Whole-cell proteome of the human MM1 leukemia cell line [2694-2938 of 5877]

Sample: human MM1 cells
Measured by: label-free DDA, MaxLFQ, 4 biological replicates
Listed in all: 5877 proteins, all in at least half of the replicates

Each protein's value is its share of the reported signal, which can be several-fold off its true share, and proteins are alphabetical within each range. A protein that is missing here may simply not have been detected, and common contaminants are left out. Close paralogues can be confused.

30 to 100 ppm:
AAMP, Angio-associated migratory cell protein
AARSD1, Alanyl-tRNA editing protein Aarsd1
ABCD3, ATP-binding cassette sub-family D member 3
ABHD12, Lysophosphatidylserine lipase ABHD12
ACADS, Short-chain specific acyl-CoA dehydrogenase, mitochondrial
ADA2, Adenosine deaminase 2
AGFG1, Arf-GAP domain and FG repeat-containing protein 1
AIF1, Allograft inflammatory factor 1
AK6, Adenylate kinase isoenzyme 6
ALG5, Dolichyl-phosphate beta-glucosyltransferase
ALKBH1, Nucleic acid dioxygenase ALKBH1
AP2S1, AP-2 complex subunit sigma
ARAF, Serine/threonine-protein kinase A-Raf
ARF5, ADP-ribosylation factor 5
ARF6, ADP-ribosylation factor 6
ARPC1A, Actin-related protein 2/3 complex subunit 1A
ARPP19, cAMP-regulated phosphoprotein 19
ARRB1, Beta-arrestin-1
ASF1A, Histone chaperone ASF1A
ASRGL1, Isoaspartyl peptidase/L-asparaginase
ATP6V1D, V-type proton ATPase subunit D
BCAP29, B-cell receptor-associated protein 29
BPTF, Nucleosome-remodeling factor subunit BPTF
BRD3, Bromodomain-containing protein 3
BRK1, Protein BRICK1
C11orf54, Ester hydrolase C11orf54
C19orf53, Leydig cell tumor 10 kDa protein homolog
CAMK2D, Calcium/calmodulin-dependent protein kinase type II subunit delta
CAMK2G, Calcium/calmodulin-dependent protein kinase type II subunit gamma
CCDC88B, Coiled-coil domain-containing protein 88B
CD151, CD151 antigen
CD38, ADP-ribosyl cyclase/cyclic ADP-ribose hydrolase 1
CD53, Leukocyte surface antigen CD53
CD81, CD81 antigen
CDK5, Cyclin-dependent kinase 5
CGREF1, Cell growth regulator with EF hand domain protein 1
CHD1, Chromodomain-helicase-DNA-binding protein 1
CHD3, Chromodomain-helicase-DNA-binding protein 3
CHMP2A, Charged multivesicular body protein 2a
CHP1, Calcineurin B homologous protein 1
CKB, Creatine kinase B-type
CNOT9, CCR4-NOT transcription complex subunit 9
COA7, Cytochrome c oxidase assembly factor 7
COQ9, Ubiquinone biosynthesis protein COQ9, mitochondrial
CRAT, Carnitine O-acetyltransferase
CRYZL1, Quinone oxidoreductase-like protein 1
CST3, Cystatin-C
CTDSPL2, CTD small phosphatase-like protein 2
CUX1, Homeobox protein cut-like 1
CWC15, Spliceosome-associated protein CWC15 homolog
CXXC1, CXXC-type zinc finger protein 1
CYBC1, Cytochrome b-245 chaperone 1
DCAF13, DDB1- and CUL4-associated factor 13
DDAH2, Putative hydrolase DDAH2
DDX51, ATP-dependent RNA helicase DDX51
DHODH, Dihydroorotate dehydrogenase (quinone), mitochondrial
DIMT1, Dimethyladenosine transferase
DIS3L2, DIS3-like exonuclease 2
DNAJB6, DnaJ homolog subfamily B member 6
DNAJC1, DnaJ homolog subfamily C member 1
DOCK5, Dedicator of cytokinesis protein 5
DPAGT1, UDP-N-acetylglucosamine--dolichyl-phosphate N-acetylglucosaminephosphotransferase
DPM3, Dolichol-phosphate mannosyltransferase subunit 3
DPP9, Dipeptidyl peptidase 9
DRG2, Developmentally-regulated GTP-binding protein 2
EFL1, Elongation factor-like GTPase 1
EIF4G3, Eukaryotic translation initiation factor 4 gamma 3
EIPR1, EARP and GARP complex-interacting protein 1
ELMO2, Engulfment and cell motility protein 2
ELP2, Elongator complex protein 2
ELP3, Elongator complex protein 3
EML2, Echinoderm microtubule-associated protein-like 2
ERCC2, General transcription and DNA repair factor IIH helicase subunit XPD
ETFDH, Electron transfer flavoprotein-ubiquinone oxidoreductase, mitochondrial
EXOSC7, Exosome complex component RRP42
FADS2, Acyl-CoA 6-desaturase
FAHD2A, Oxaloacetate tautomerase FAHD2A, mitochondrial
FANCD2, Fanconi anemia group D2 protein
FCER1G, High affinity immunoglobulin epsilon receptor subunit gamma
FLYWCH2, FLYWCH family member 2
FRG1, Protein FRG1
FTO, Alpha-ketoglutarate-dependent dioxygenase FTO
FYB1, FYN-binding protein 1
GALNT2, Polypeptide N-acetylgalactosaminyltransferase 2
GATAD2B, Transcriptional repressor p66-beta
GATD1, Glutamine amidotransferase-like class 1 domain-containing protein 1
GBA1, Lysosomal acid glucosylceramidase
GID8, Glucose-induced degradation protein 8 homolog
GMDS, GDP-mannose 4,6 dehydratase
GMPPB, Mannose-1-phosphate guanylyltransferase catalytic subunit beta
GSK3B, Glycogen synthase kinase-3 beta
GSTZ1, Maleylacetoacetate isomerase
GTF3C4, General transcription factor 3C polypeptide 4
HDDC2, 5'-deoxynucleotidase HDDC2
HIRIP3, HIRA-interacting protein 3
HMG20A, High mobility group protein 20A
HSPB6, Heat shock protein beta-6
IGBP1, Immunoglobulin-binding protein 1
IMPACT, Protein IMPACT
INTS5, Integrator complex subunit 5
IPO8, Importin-8
IWS1, Protein IWS1 homolog
KMT2C, Histone-lysine N-methyltransferase 2C
KRI1, Protein KRI1 homolog
LANCL1, Glutathione S-transferase LANCL1
LEMD2, LEM domain-containing protein 2
LEO1, RNA polymerase-associated protein LEO1
LPCAT1, Lysophosphatidylcholine acyltransferase 1
LRCH3, DISP complex protein LRCH3
LSG1, Large subunit GTPase 1 homolog
LSM1, U6 snRNA-associated Sm-like protein LSm1
LSP1, Lymphocyte-specific protein 1
LYST, Lysosomal-trafficking regulator
MANBA, Beta-mannosidase
MAVS, Mitochondrial antiviral-signaling protein
MBD3, Methyl-CpG-binding domain protein 3
MEIS1, Homeobox protein Meis1
MELTF, Melanotransferrin
MFN2, Mitofusin-2
MGST2, Microsomal glutathione S-transferase 2
MILR1, Allergin-1
MON2, Protein MON2 homolog
MRPL13, Large ribosomal subunit protein uL13m
MRPL17, Large ribosomal subunit protein bL17m
MRPL53, Large ribosomal subunit protein mL53
MRPL57, Large ribosomal subunit protein mL63
MT-CO3, Cytochrome c oxidase subunit 3
MVD, Diphosphomevalonate decarboxylase
NAA25, N-alpha-acetyltransferase 25, NatB auxiliary subunit
NARS2, Asparaginyl-tRNA synthetase
NDUFA2, NADH dehydrogenase [ubiquinone] 1 alpha subcomplex subunit 2
NDUFAF2, NADH dehydrogenase [ubiquinone] 1 alpha subcomplex assembly factor 2
NDUFS8, NADH dehydrogenase [ubiquinone] iron-sulfur protein 8, mitochondrial
NFS1, Cysteine desulfurase
NOL10, Nucleolar protein 10
NPM3, Nucleoplasmin-3
NT5C2, Cytosolic purine 5'-nucleotidase
NUDCD3, NudC domain-containing protein 3
NUMB, Protein numb homolog
NUP37, Nucleoporin Nup37
NVL, Nuclear valosin-containing protein-like
OARD1, ADP-ribose glycohydrolase OARD1
OAT, Ornithine aminotransferase, mitochondrial
OSBPL8, Oxysterol-binding protein-related protein 8
PAAF1, Proteasomal ATPase-associated factor 1
PAK1IP1, p21-activated protein kinase-interacting protein 1
PAN3, PAN2-PAN3 deadenylation complex subunit PAN3
PAXX, Protein PAXX
PDCL3, Phosducin-like protein 3
PDE7A, High affinity 3',5'-cyclic-AMP phosphodiesterase 7A
PEA15, Astrocytic phosphoprotein PEA-15
PELO, Protein pelota homolog
PEX11B, Peroxisomal membrane protein 11B
PEX19/DCAF8, Peroxisomal biogenesis factor 19
PFDN4, Prefoldin subunit 4
PIK3C3, Phosphatidylinositol 3-kinase catalytic subunit type 3
PITHD1, PITH domain-containing protein 1
PMM2, Phosphomannomutase 2
POGZ, Pogo transposable element with ZNF domain
POLA1, DNA polymerase alpha catalytic subunit
POLD3, DNA polymerase delta subunit 3
POLR1E, DNA-directed RNA polymerase I subunit RPA49
POLR1G, DNA-directed RNA polymerase I subunit RPA34
PPHLN1, Periphilin-1
PPME1, Protein phosphatase methylesterase 1
PPP1R21, Protein phosphatase 1 regulatory subunit 21
PPP4R1, Serine/threonine-protein phosphatase 4 regulatory subunit 1
PRKCA, Protein kinase C alpha type
PRPF38B, Pre-mRNA-splicing factor 38B
PRPSAP2, Phosphoribosyl pyrophosphate synthase-associated protein 2
PRXL2A, Peroxiredoxin-like 2A
PTMS, Parathymosin
PTPN7, Tyrosine-protein phosphatase non-receptor type 7
QNG1, Queuosine 5'-phosphate N-glycosylase/hydrolase
RAB9A, Ras-related protein Rab-9A
RABL3, Rab-like protein 3
RABL6, Rab-like protein 6
RAF1, RAF proto-oncogene serine/threonine-protein kinase
RAP2B, Ras-related protein Rap-2b
RASSF2, Ras association domain-containing protein 2
RBM34, RNA-binding protein 34
RBM42, RNA-binding protein 42
RECQL5, ATP-dependent DNA helicase Q5
RNF214, RING finger protein 214
RPIA, Ribose-5-phosphate isomerase
RPP30, Ribonuclease P protein subunit p30
RPRD1B, Regulation of nuclear pre-mRNA domain-containing protein 1B
RREB1, Ras-responsive element-binding protein 1
RRP7A, Ribosomal RNA-processing protein 7 homolog A
SDF4, 45 kDa calcium-binding protein
SDHAF4, Succinate dehydrogenase assembly factor 4, mitochondrial
SEC11C, Signal peptidase complex catalytic subunit SEC11C
SLC39A11, Zinc transporter ZIP11
SLC7A5, Large neutral amino acids transporter small subunit 1
SLFN11, Schlafen family member 11
SMAP2, Stromal membrane-associated protein 2
SMC5, Structural maintenance of chromosomes protein 5
SMNDC1, Survival of motor neuron-related-splicing factor 30
SPI1, Transcription factor PU.1
SQLE, Squalene monooxygenase
SRSF4, Serine/arginine-rich splicing factor 4
STAT2, Signal transducer and activator of transcription 2
STOM, Stomatin
STX12, Syntaxin-12
STX5, Syntaxin-5
SURF6, Surfeit locus protein 6
TERF2, Telomeric repeat-binding factor 2
TEX10, Testis-expressed protein 10
THUMPD3, tRNA (guanine(6)-N(2))-methyltransferase THUMP3
TM9SF4, Transmembrane 9 superfamily member 4
TMEM30A, Cell cycle control protein 50A
TMEM38B, Trimeric intracellular cation channel type B
TNKS1BP1, 182 kDa tankyrase-1-binding protein
TOR4A, Torsin-4A
TRIM33, E3 ubiquitin-protein ligase TRIM33
TRIP4, Activating signal cointegrator 1
TRMT2A, tRNA (uracil-5-)-methyltransferase homolog A
TRMT6, tRNA (adenine(58)-N(1))-methyltransferase non-catalytic subunit TRM6
TSG101, Tumor susceptibility gene 101 protein
TTC4, Tetratricopeptide repeat protein 4
TUBA8, Tubulin alpha-8 chain
TUBB2B, Tubulin beta-2B chain
UBAP2, Ubiquitin-associated protein 2
UBE2J1, Ubiquitin-conjugating enzyme E2 J1
UBE2V2, Ubiquitin-conjugating enzyme E2 variant 2
UBE4B, Ubiquitin conjugation factor E4 B
USP19, Ubiquitin carboxyl-terminal hydrolase 19
USP8, Ubiquitin carboxyl-terminal hydrolase 8
UTP4, U3 small nucleolar RNA-associated protein 4 homolog
VAMP7, Vesicle-associated membrane protein 7
VKORC1, Vitamin K epoxide reductase complex subunit 1
VPS33B, Vacuolar protein sorting-associated protein 33B
VPS36, Vacuolar protein-sorting-associated protein 36
WAC, WW domain-containing adapter protein with coiled-coil
WASF2, Actin-binding protein WASF2
WDR26, WD repeat-containing protein 26
WDR70, WD repeat-containing protein 70
WDR75, WD repeat-containing protein 75
WDR91, WD repeat-containing protein 91
WIZ, Protein Wiz
ZC3H13, Zinc finger CCCH domain-containing protein 13
ZMYM3, Zinc finger MYM-type protein 3
ZNF143, Zinc finger protein 143
ZNF185, Zinc finger protein 185
ZNF516, Zinc finger protein 516